Homo sapiens PiggyBac transposable element-derived protein 5 (PGBD5)

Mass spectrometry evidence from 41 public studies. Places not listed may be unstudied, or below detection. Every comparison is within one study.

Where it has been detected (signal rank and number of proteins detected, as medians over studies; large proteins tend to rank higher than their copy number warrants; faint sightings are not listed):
- white matter | #1500 of 6900 (1 study)
- Purkinje cells | #1300 of 3400 (1 study)
- CA1 region of hippocampus | #1700 of 5300 (1 study)
- perirhinal cortex | #1600 of 4900 (1 study)
- occipital cortex | #1600 of 3800 (1 study)
- entorhinal cortex | #1800 of 4800 (1 study)
- hippocampus | #2000 of 4800 (3 studies, 1900 to 3100)
- temporal lobe | #2000 of 3800 (1 study)
- brain | #2000 of 3800 (3 studies, 1600 to 2800)
- cerebral cortex | #2400 of 5500 (1 study)
- temporal cortex | #2400 of 4800 (2 studies, 2300 to 2500)
- middle temporal gyrus | #2000 of 3200 (1 study)
- prefrontal cortex | #3400 of 8500 (1 study)
- parietal cortex | #2300 of 3700 (1 study)
- frontal cortex | #2800 of 5100 (2 studies, 2000 to 3600)
- NCI-H660 cells | #4000 of 9500 (1 study)
- iPSC-derived dopaminergic neurons | #3900 of 8800 (1 study)
- dentate gyrus | #3100 of 4900 (1 study)
- substantia nigra | #3400 of 5200 (1 study)
- microglia | #4100 of 7200 (1 study)
- iPSC-derived neurons | #4400 of 8200 (2 studies, 3800 to 5100)
- iPSC-derived macrophages | #4300 of 7200 (2 studies, 2500 to 6100)
- HEK293T cells | #5200 of 8500 (2 studies, 3600 to 6700)
- induced neurons | #5000 of 7600 (3 studies, 3400 to 5300)

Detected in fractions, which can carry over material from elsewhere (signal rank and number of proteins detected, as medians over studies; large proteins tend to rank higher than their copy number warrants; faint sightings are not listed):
- angular gyrus, sarkosyl-insoluble fraction | #890 of 7500 (1 study)
- cerebral cortex, sarkosyl-insoluble fraction | #460 of 1800 (1 study)

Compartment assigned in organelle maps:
- cytosol, including cytoskeleton (UniProt gives nucleus) | HCC827 cells
- cytosol (UniProt gives nucleus) | HEK293 cells

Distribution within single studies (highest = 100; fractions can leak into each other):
- HCC70 cells 100, HCC1187 cells 72, HCC1569 cells 63, BT-549 cells 59, down to SK-BR-3 cells 26
- HCC1599 cells 100, HCC2157 cells 29, MDA-MB-468 cells 28, HCC1937 cells 22, down to MDA-MB-231 cells 16
- NALM-6 cells 100, Kasumi-10 cells 39, MHH-CALL-3 cells 30, COG-LL-356h cells 28, down to BE-13 cells 13

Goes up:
- human acute myeloid leukaemia cells | TGS1 knockdown vs control shRNA | quantified only in TGS1 knockdown (n=3)
- patient-derived GNS166 glioma stem cells cultured as adherent neural stem cell cultures | 5 µM FRB44 vs untreated | 2-fold (n=4)
- human HCC827 lung adenocarcinoma cells | gefitinib-resistant HCC827/GR vs parental HCC827 | quantified only in GR resistant (n=3)
- human hiPSC-derived Ngn2-induced neurons vs human hiPSCs | Ngn2-induced neurons (18 days) vs hiPSCs | 8.2-fold (n=2)
- H9 human embryonic stem cells differentiating into induced neurons by NGN2 induction | day 8 vs day 0 of neuronal differentiation | 1.4-fold (n=2)
- H9 human embryonic stem cells differentiating into induced neurons by NGN2 induction | day 10 vs day 0 of neuronal differentiation | 1.8-fold (n=2)
- H9 human embryonic stem cells differentiating into induced neurons by NGN2 induction | day 12 vs day 0 of neuronal differentiation | 2.3-fold (n=2)
- human iPSC-derived cells carrying doxycycline-inducible NGN2, cultured feeder-free | day 7 of neuronal induction vs undifferentiated iPSCs | 2.1-fold (n=3)
- human iPSC-derived cells carrying doxycycline-inducible NGN2, cultured feeder-free | day 14 of neuronal induction vs undifferentiated iPSCs | 2.6-fold (n=3)
- human KOLF2.1J iPSCs differentiated into neurons in culture | day 3 of neuronal differentiation vs undifferentiated iPSCs | 2.2-fold (n=5)
- human KOLF2.1J iPSCs differentiated into neurons in culture | day 7 of neuronal differentiation vs undifferentiated iPSCs | 1.9-fold (n=5)
- human KOLF2.1J iPSCs differentiated into neurons in culture | day 10 of neuronal differentiation vs undifferentiated iPSCs | 1.6-fold (n=5)
- early-stage non-small cell lung cancer tumours | large cell neuroendocrine carcinoma vs adenocarcinoma | 1.3-fold (n=10)
- human U251 glioblastoma cells under continuous temozolomide treatment | temozolomide for 6 days vs untreated | quantified only in Day 6 (n=5)
- human U251 glioblastoma cells under continuous temozolomide treatment | temozolomide for 10 days vs untreated | quantified only in Day 10 (n=5)

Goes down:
- H9 human embryonic stem cells differentiating into induced neurons by NGN2 induction | day 1 vs day 0 of neuronal differentiation | 1.7-fold (n=2)
- H9 human embryonic stem cells differentiating into induced neurons by NGN2 induction | day 2 vs day 0 of neuronal differentiation | 1.4-fold (n=2)
- H9 human embryonic stem cells differentiating into induced neurons by NGN2 induction | day 4 vs day 0 of neuronal differentiation | 1.5-fold (n=2)

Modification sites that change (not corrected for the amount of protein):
- S521 phosphorylation (Q8N414): human liver cancer cells | PIM3 overexpression vs control | 2.2-fold lower (n=3)